Proteins co-immunoprecipitating with the β4-mCherry amyloid-like protein in mouse primary cortical neurons

Cortical neurons from mouse embryos were cultured and then transduced by lentivirus with β4-mCherry, a designed protein whose alternating polar and nonpolar residues make it form β-sheet, amyloid-like fibrils, or with mCherry alone. Four days after transduction, while the β proteins were still largely soluble, mild detergent lysates were immunoprecipitated with an anti-mCherry antibody to capture proteins bound to the bait. β4 has the lowest aggregation propensity of the designed β proteins.

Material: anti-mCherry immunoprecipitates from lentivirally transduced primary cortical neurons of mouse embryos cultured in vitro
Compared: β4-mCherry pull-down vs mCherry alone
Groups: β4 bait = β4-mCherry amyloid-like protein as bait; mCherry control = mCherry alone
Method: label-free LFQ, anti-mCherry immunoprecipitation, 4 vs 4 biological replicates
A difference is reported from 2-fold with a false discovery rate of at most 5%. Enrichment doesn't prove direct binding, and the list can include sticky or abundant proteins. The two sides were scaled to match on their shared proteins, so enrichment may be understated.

Of 1478 proteins tested, 6 were enriched.

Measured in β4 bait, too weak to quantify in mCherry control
Gene	Protein	Replicates detected
Tab1	TGF-beta-activated kinase 1 and MAP3K7-binding protein 1	4/4
Mark4	MAP/microtubule affinity-regulating kinase 4	4/4
Mpst	3-mercaptopyruvate sulfurtransferase	4/4
Nfrkb	Nuclear factor related to kappa-B-binding protein	4/4
Sestd1	SEC14 domain and spectrin repeat-containing protein 1	4/4
Elp4	Elongator complex protein 4	4/4

Every enriched protein was detected only in β4-mCherry precipitates and not in the mCherry-only controls, so the enrichment is a matter of presence rather than a measured fold. The hits include the TAK1-binding adaptor Tab1, the microtubule-affinity kinase Mark4 and the elongator subunit Elp4.